# Mytilus galloprovincialis Coatomer subunit beta (MGAL_10B014351)

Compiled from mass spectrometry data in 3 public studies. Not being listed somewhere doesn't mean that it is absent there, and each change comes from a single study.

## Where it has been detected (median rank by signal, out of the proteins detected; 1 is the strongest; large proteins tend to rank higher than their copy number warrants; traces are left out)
oocytes; no. 200 of 2700 (1 study)
gill; no. 270 of 3600 (1 study)
hemocytes; no. 560 of 1100 (1 study)